## smc2 (Structural maintenance of chromosomes protein) in Danio rerio

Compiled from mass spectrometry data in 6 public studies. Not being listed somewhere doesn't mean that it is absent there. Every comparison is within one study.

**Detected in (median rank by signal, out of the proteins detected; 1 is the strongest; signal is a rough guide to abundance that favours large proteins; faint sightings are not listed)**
* embryo [#320 of 2700 (2 studies, 280 to 360)]
* sperm [#970 of 4700 (1 study)]
* PAC2 cells [#2100 of 6400 (1 study)]
* endothelial cells [#1200 of 2000 (1 study)]
* larval trunk [#2700 of 5700 (1 study)]

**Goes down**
* zebrafish PAC2 embryonic cell line cultured cells | day 14 (stationary phase) vs day 8 (exponential phase) | 2.4× (n=4)
* zebrafish PAC2 embryonic cell line cultured cells | day 28 (late stationary phase) vs day 4 (early exponential phase) | 4.9× (n=3)
* zebrafish PAC2 embryonic cell line cultured cells | day 18 (early stationary phase) vs day 7 (mid-exponential phase) | 3.9× (n=3)